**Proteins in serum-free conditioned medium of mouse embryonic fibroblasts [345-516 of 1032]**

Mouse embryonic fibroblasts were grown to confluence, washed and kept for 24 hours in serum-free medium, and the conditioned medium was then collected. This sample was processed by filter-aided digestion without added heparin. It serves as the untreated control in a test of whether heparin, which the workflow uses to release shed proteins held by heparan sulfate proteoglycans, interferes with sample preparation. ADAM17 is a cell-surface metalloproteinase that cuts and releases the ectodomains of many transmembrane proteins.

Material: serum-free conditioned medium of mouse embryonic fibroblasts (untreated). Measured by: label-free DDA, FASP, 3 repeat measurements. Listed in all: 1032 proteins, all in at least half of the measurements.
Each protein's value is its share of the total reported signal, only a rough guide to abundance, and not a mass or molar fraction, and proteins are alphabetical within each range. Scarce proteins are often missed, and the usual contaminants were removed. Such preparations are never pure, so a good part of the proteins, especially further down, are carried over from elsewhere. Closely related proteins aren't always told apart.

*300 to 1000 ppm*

| gene name | accession | description | usual location |
| --- | --- | --- | --- |
| Abracl | Q4KML4 | Costars family protein ABRACL |  |
| Acot7 | Q91V12 | Cytosolic acyl coenzyme A thioester hydrolase | cytoplasm and cytosol |
| Actr1b/Actr1a | Q8R5C5 | Beta-centractin | cytoplasm and cytoskeleton |
| Actr2 | P61161 | Actin-related protein 2 | cytoplasm and cytoskeleton |
| Acyp1 | P56376 | Acylphosphatase-1 |  |
| Adprh | P54923 | ADP-ribosylhydrolase ARH1 |  |
| Adss2 | P46664 | Adenylosuccinate synthetase isozyme 2 | cytoplasm and mitochondrion |
| Aifm1 | Q9Z0X1 | Apoptosis-inducing factor 1, mitochondrial | mitochondrion and cytoplasm |
| Alyref | O08583 | THO complex subunit 4 | nucleus and cytoplasm |
| Anp32a | O35381 | Acidic leucine-rich nuclear phosphoprotein 32 family member A | nucleus and cytoplasm |
| Anp32b | Q9EST5 | Acidic leucine-rich nuclear phosphoprotein 32 family member B | nucleus |
| Ap2a2 | P17427 | AP-2 complex subunit alpha-2 | cell membrane and membrane |
| App | P12023 | Amyloid-beta precursor protein | cell membrane and membrane |
| Arf1/Arf3/Arf2 | P84078 | ADP-ribosylation factor 1 | Golgi and synapse |
| Arpc3 | Q9JM76 | Actin-related protein 2/3 complex subunit 3 | cytoplasm and cytoskeleton |
| Asah1 | Q9WV54 | Acid ceramidase | lysosome and secreted |
| Asns | Q61024 | Asparagine synthetase [glutamine-hydrolyzing] |  |
| Atp5f1b | P56480 | ATP synthase F(1) complex catalytic subunit beta, mitochondrial | mitochondrion |
| Btd | Q8CIF4 | Biotinidase | secreted and extracellular space |
| C1s1 | Q8CG14 | Complement C1s-1 subcomponent | secreted and cell surface |
| C3 | P01027 | Complement C3 | secreted and cell surface |
| Cacybp | Q9CXW3 | Calcyclin-binding protein | nucleus and cytoplasm |
| Capn2 | O08529 | Calpain-2 catalytic subunit | cytoplasm and cell membrane |
| Cbx3 | P23198 | Chromobox protein homolog 3 | nucleus |
| Ccdc80 | Q8R2G6 | Coiled-coil domain-containing protein 80 | secreted and extracellular space |
| Cdc37 | Q61081 | Hsp90 co-chaperone Cdc37 | cytoplasm |
| Chordc1 | Q9D1P4 | Cysteine and histidine-rich domain-containing protein 1 |  |
| Clic4 | Q9QYB1 | Chloride intracellular channel protein 4 | cytoplasm and cytoskeleton |
| Cnn2 | Q08093 | Calponin-2 |  |
| Cops4 | O88544 | COP9 signalosome complex subunit 4 | cytoplasm and nucleus |
| Coro1b | Q9WUM3 | Coronin-1B | cytoplasm and cytoskeleton |
| Cpox | P36552 | Oxygen-dependent coproporphyrinogen-III oxidase, mitochondrial | mitochondrion |
| Crk | Q64010 | Adapter molecule crk | cytoplasm and cell membrane |
| Cse1l | Q9ERK4 | Exportin-2 | cytoplasm and nucleus |
| Cspg4 | Q8VHY0 | Chondroitin sulfate proteoglycan 4 | cell membrane and apical cell membrane |
| Ctsd | P18242 | Cathepsin D | lysosome and melanosome |
| Ctsz | Q9WUU7 | Cathepsin Z | lysosome |
| Cxcl1 | P12850 | Growth-regulated alpha protein | secreted |
| Dhfr | P00375 | Dihydrofolate reductase | mitochondrion and cytoplasm |
| Dnah7b | A0A571BD48 | Dynein axonemal heavy chain 7 |  |
| Dnpep | Q9Z2W0 | Aspartyl aminopeptidase | cytoplasm |
| Dpt | Q9QZZ6 | Dermatopontin | secreted and extracellular space |
| Dstn | Q9R0P5 | Destrin |  |
| Eif2s2 | Q99L45 | Eukaryotic translation initiation factor 2 subunit 2 | cytoplasm and cytosol |
| Eif3b | Q8JZQ9 | Eukaryotic translation initiation factor 3 subunit B | cytoplasm and stress granule |
| Eif3d | O70194 | Eukaryotic translation initiation factor 3 subunit D | cytoplasm |
| Eif3j1/Eif3j2 | Q3UGC7 | Eukaryotic translation initiation factor 3 subunit J-A | cytoplasm |
| Eif3l | Q8QZY1 | Eukaryotic translation initiation factor 3 subunit L | cytoplasm |
| Eif4g1 | Q6NZJ6 | Eukaryotic translation initiation factor 4 gamma 1 | cytoplasm and nucleus |
| Elavl1 | P70372 | ELAV-like protein 1 | cytoplasm and nucleus |
| Eloc | P83940 | Elongin-C | nucleus |
| Esd | Q9R0P3 | S-formylglutathione hydrolase | cytoplasm and cytoplasmic vesicle |
| Ewsr1 | Q61545 | RNA-binding protein EWS | nucleus and cytoplasm |
| Fabp5 | Q05816 | Fatty acid-binding protein 5 | cytoplasm and nucleus |
| Fasn | P19096 | Fatty acid synthase | cytoplasm and melanosome |
| Fbn1 | Q61554 | Fibrillin-1 | secreted and extracellular space |
| Fkbp10 | Q61576 | Peptidyl-prolyl cis-trans isomerase FKBP10 | endoplasmic reticulum |
| Fkbp1a | P26883 | Peptidyl-prolyl cis-trans isomerase FKBP1A | cytoplasm and cytosol |
| Galns | Q571E4 | N-acetylgalactosamine-6-sulfatase | lysosome |
| Galnt2 | Q6PB93 | Polypeptide N-acetylgalactosaminyltransferase 2 | Golgi and secreted |
| Gars1 | Q9CZD3 | Glycine--tRNA ligase | cytoplasm and mitochondrion |
| Glod4 | Q9CPV4 | Glyoxalase domain-containing protein 4 | mitochondrion |
| Glrx3 | Q9CQM9 | Glutaredoxin-3 | cytoplasm and cytosol |
| Gmfb | Q9CQI3 | Glia maturation factor beta |  |
| Gsr | P47791 | Glutathione reductase, mitochondrial | mitochondrion and cytoplasm |
| Gss | P51855 | Glutathione synthetase |  |
| H1-4 | P43274 | Histone H1.4 | nucleus and chromosome |
| Hnrnpf | Q9Z2X1 | Heterogeneous nuclear ribonucleoprotein F | nucleus and nucleoplasm |
| Hspa9 | P38647 | Stress-70 protein, mitochondrial | mitochondrion and nucleus |
| Hspd1 | P63038 | 60 kDa heat shock protein, mitochondrial | mitochondrion |
| Ifi30 | Q9ESY9 | Gamma-interferon-inducible lysosomal thiol reductase | secreted and lysosome |
| Igfbp6 | P47880 | Insulin-like growth factor-binding protein 6 | secreted |
| Ilf2 | Q9CXY6 | Interleukin enhancer-binding factor 2 | nucleus and nucleolus |
| Impa1 | O55023 | Inositol monophosphatase 1 | cytoplasm |
| Ipo9 | Q91YE6 | Importin-9 | cytoplasm and nucleus |
| Isyna1 | Q9JHU9 | Inositol-3-phosphate synthase 1 | cytoplasm |
| Kpna3 | O35344 | Importin subunit alpha-4 | cytoplasm and nucleus |
| Lama5 | Q61001 | Laminin subunit alpha-5 | secreted and extracellular space |
| Lmnb1 | P14733 | Lamin-B1 | nucleus |
| Lox | P28301 | Protein-lysine 6-oxidase | secreted and extracellular space |
| Loxl1 | P97873 | Lysyl oxidase homolog 1 | secreted and extracellular space |
| Lrp1 | Q91ZX7 | Prolow-density lipoprotein receptor-related protein 1 | cell membrane and membrane |
| Lsm3 | P62311 | U6 snRNA-associated Sm-like protein LSm3 | nucleus |
| Ltbp4 | Q8K4G1 | Latent-transforming growth factor beta-binding protein 4 | secreted and extracellular space |
| Magoh/Magohb | P61327 | Protein mago nashi homolog | nucleus and cytoplasm |
| Mapk1 | P63085 | Mitogen-activated protein kinase 1 | cytoplasm and cytoskeleton |
| Mcm6 | P97311 | DNA replication licensing factor MCM6 | nucleus and chromosome |
| Minpp1 | Q9Z2L6 | Multiple inositol polyphosphate phosphatase 1 | endoplasmic reticulum and secreted |
| Mrc2 | Q64449 | C-type mannose receptor 2 | membrane |
| Mydgf | Q9CPT4 | Myeloid-derived growth factor | secreted and endoplasmic reticulum |
| Myof | Q69ZN7 | Myoferlin | cell membrane and nucleus |
| Naca | Q60817 | Nascent polypeptide-associated complex subunit alpha | cytoplasm and nucleus |
| Nampt | Q99KQ4 | Nicotinamide phosphoribosyltransferase | nucleus and cytoplasm |
| Nolc1 | E9Q5C9 | Nucleolar and coiled-body phosphoprotein 1 | nucleus and nucleolus |
| Npc2 | Q9Z0J0 | NPC intracellular cholesterol transporter 2 | secreted and endoplasmic reticulum |
| Npepps | Q11011 | Puromycin-sensitive aminopeptidase | cytoplasm and cytosol |
| Nudt21 | Q9CQF3 | Cleavage and polyadenylation specificity factor subunit 5 | nucleus and cytoplasm |
| Oaf | Q8QZR4 | Out at first protein homolog |  |
| Ola1 | Q9CZ30 | Obg-like ATPase 1 | cytoplasm and nucleus |
| Ostf1 | Q62422 | Osteoclast-stimulating factor 1 | cytoplasm |
| P4ha1 | Q60715 | Prolyl 4-hydroxylase subunit alpha-1 | endoplasmic reticulum |
| Pafah1b1 | P63005 | Platelet-activating factor acetylhydrolase IB subunit beta | cytoplasm and cytoskeleton |
| Pcbp2 | Q61990 | Poly(rC)-binding protein 2 | nucleus and cytoplasm |
| Pcmt1 | P23506 | Protein-L-isoaspartate(D-aspartate) O-methyltransferase | cytoplasm and cytosol |
| Pdcd5 | P56812 | Programmed cell death protein 5 |  |
| Pdgfd | Q925I7 | Platelet-derived growth factor D | secreted |
| Pdia4 | P08003 | Protein disulfide-isomerase A4 | endoplasmic reticulum and melanosome |
| Pdlim1 | O70400 | PDZ and LIM domain protein 1 | cytoplasm and cytoskeleton |
| Pgp | Q8CHP8 | Glycerol-3-phosphate phosphatase |  |
| Pls3 | Q99K51 | Plastin-3 | cytoplasm |
| Ppil1 | Q9D0W5 | Peptidyl-prolyl cis-trans isomerase-like 1 | nucleus |
| Ppp1ca | P62137 | Serine/threonine-protein phosphatase PP1-alpha catalytic subunit | cytoplasm and nucleus |
| Ppp2ca/Ppp2cb | P63330 | Serine/threonine-protein phosphatase 2A catalytic subunit alpha isoform | cytoplasm and nucleus |
| Prmt1 | Q9JIF0 | Protein arginine N-methyltransferase 1 | nucleus and nucleoplasm |
| Psmb7 | P70195 | Proteasome subunit beta type-7 | cytoplasm and nucleus |
| Psmc2 | P46471 | 26S proteasome regulatory subunit 7 | cytoplasm |
| Psmc3 | O88685 | 26S proteasome regulatory subunit 6A | cytoplasm and nucleus |
| Psmd13 | Q9WVJ2 | 26S proteasome non-ATPase regulatory subunit 13 |  |
| Ptges3 | Q9R0Q7 | Prostaglandin E synthase 3 | cytoplasm |
| Ptpa | P58389 | Serine/threonine-protein phosphatase 2A activator | cytoplasm and nucleus |
| Ptprk | P35822 | Receptor-type tyrosine-protein phosphatase kappa | membrane |
| Ptx3 | P48759 | Pentraxin-related protein PTX3 | secreted |
| Puf60 | Q3UEB3 | Poly(U)-binding-splicing factor PUF60 | nucleus |
| Pygb | Q8CI94 | Glycogen phosphorylase, brain form |  |
| Rab1a/Rab1b | P62821 | Ras-related protein Rab-1A | Golgi and endoplasmic reticulum |
| Rab7a | P51150 | Ras-related protein Rab-7a | cytoplasmic vesicle and phagosome membrane |
| Rad23b | P54728 | UV excision repair protein RAD23 homolog B | nucleus and cytoplasm |
| Rangap1 | P46061 | Ran GTPase-activating protein 1 | cytoplasm and nucleus |
| Rbm3 | O89086 | RNA-binding protein 3 | nucleus and cytoplasm |
| Rbm8a | Q9CWZ3 | RNA-binding protein 8A | nucleus and cytoplasm |
| Rpia | P47968 | Ribose-5-phosphate isomerase |  |
| Rpl3 | P27659 | Large ribosomal subunit protein uL3 | nucleus and nucleolus |
| Rpl6 | P47911 | Large ribosomal subunit protein eL6 | cytoplasm and cytosol |
| Rpl7 | P14148 | Large ribosomal subunit protein uL30 | cytoplasm |
| Rpl7a | P12970 | Large ribosomal subunit protein eL8 | cytoplasm |
| Rprd1b | Q9CSU0 | Regulation of nuclear pre-mRNA domain-containing protein 1B | nucleus |
| Rps3 | P62908 | Small ribosomal subunit protein uS3 | cytoplasm and nucleus |
| Rps4x | P62702 | Small ribosomal subunit protein eS4 | cytoplasm and nucleus |
| Rps5 | P97461 | Small ribosomal subunit protein uS7 | cytoplasm and nucleus |
| Rpsa | P14206 | Small ribosomal subunit protein uS2 | cell membrane and cytoplasm |
| Sbds | P70122 | Ribosome maturation protein SBDS | cytoplasm and nucleus |
| Sdcbp | O08992 | Syntenin-1 | cell junction and focal adhesion |
| Sema3a | O08665 | Semaphorin-3A | secreted |
| Sephs1 | Q8BH69 | Selenide, water dikinase 1 | cell membrane and nucleus |
| Septin11 | Q8C1B7 | Septin-11 | cytoplasm and cytoskeleton |
| Sf3a1 | Q8K4Z5 | Splicing factor 3A subunit 1 | nucleus |
| Sf3b2 | Q3UJB0 | Splicing factor 3B subunit 2 | nucleus |
| Sgta | Q8BJU0 | Small glutamine-rich tetratricopeptide repeat-containing protein alpha | cytoplasm and nucleus |
| Sh3bgrl | Q9JJU8 | Adapter Sh3bgrl | cytoplasm and cytosol |
| Shmt2 | Q9CZN7 | Serine hydroxymethyltransferase, mitochondrial | mitochondrion and cytoplasm |
| Slc3a2 | P10852 | Amino acid transporter heavy chain SLC3A2 | apical cell membrane and cell membrane |
| Snrpb/Snrpn | P27048 | Small nuclear ribonucleoprotein-associated protein B | cytoplasm and cytosol |
| Sugt1 | Q9CX34 | Protein SGT1 homolog | cytoplasm and nucleus |
| Supt16h | Q920B9 | FACT complex subunit SPT16 | nucleus and chromosome |
| Syncrip | Q7TMK9 | Heterogeneous nuclear ribonucleoprotein Q | nucleus and nucleoplasm |
| Tars1 | Q9D0R2 | Threonine--tRNA ligase 1, cytoplasmic | cytoplasm |
| Tcea1 | P10711 | Transcription elongation factor A protein 1 | nucleus |
| Tgfbr3 | O88393 | Transforming growth factor beta receptor type 3 | cell membrane and secreted |
| Thop1 | Q8C1A5 | Thimet oligopeptidase | cytoplasm |
| Timm8a1/Timm8a2 | Q9WVA2 | Mitochondrial import inner membrane translocase subunit Tim8 A | mitochondrion |
| Tmpo | Q61029 | Lamina-associated polypeptide 2, isoforms beta/delta/epsilon/gamma | nucleus and chromosome |
| Tnc | Q80YX1 | Tenascin | secreted and extracellular space |
| Tnpo1 | Q8BFY9 | Transportin-1 | cytoplasm and nucleus |
| Tubb5 | P99024 | Tubulin beta-5 chain | cytoplasm and cytoskeleton |
| Twf1 | Q91YR1 | Twinfilin-1 | cytoplasm and cytoskeleton |
| Txndc5 | Q91W90 | Thioredoxin domain-containing protein 5 | endoplasmic reticulum |
| Usp14 | Q9JMA1 | Ubiquitin carboxyl-terminal hydrolase 14 | cytoplasm and cell membrane |
| Vars1 | Q9Z1Q9 | Valine--tRNA ligase |  |
| Vat1 | Q62465 | Synaptic vesicle membrane protein VAT-1 homolog | cytoplasm and mitochondrion |
| Vps26a | P40336 | Vacuolar protein sorting-associated protein 26A | cytoplasm and endosome membrane |
| Vps35 | Q9EQH3 | Vacuolar protein sorting-associated protein 35 | cytoplasm and membrane |
| Ywhaq | P68254 | 14-3-3 protein theta | cytoplasm |